Title: At2g12400 Uncharacterized protein At2g12400 in Arabidopsis thaliana

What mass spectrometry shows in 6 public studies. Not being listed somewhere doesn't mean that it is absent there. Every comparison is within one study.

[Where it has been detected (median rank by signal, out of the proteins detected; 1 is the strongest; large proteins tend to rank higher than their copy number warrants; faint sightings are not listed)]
  root  rank 1600 of 7600 (3 studies, 780 to 2800)

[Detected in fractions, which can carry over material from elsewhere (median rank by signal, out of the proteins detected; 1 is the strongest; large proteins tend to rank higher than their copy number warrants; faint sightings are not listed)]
  root, plasma membrane  rank 1300 of 4800 (1 study)
  seed, polysomes  rank 1800 of 6400 (1 study)

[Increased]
  Cvi-0 vs Col-0, imbibed seeds, polysomal fraction, in seeds of Arabidopsis thaliana accession Cvi-0 vs seeds of Arabidopsis thaliana accession Col-0: 2.5x (n=3)
  nitrogen starvation vs control with nitrogen, in Arabidopsis thaliana Col-0 plants: 3.1x (n=4)
  nitrogen starvation vs control with nitrogen, in atg5 knockout, in Arabidopsis thaliana plants: 1.9x (n=4)

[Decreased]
  carbon starvation vs control with carbon, in atg5 knockout, in Arabidopsis thaliana plants: quantified only in atg5 control (n=4)
  carbon starvation vs control with carbon, in atg7 knockout, in Arabidopsis thaliana plants: 1.5x (n=4)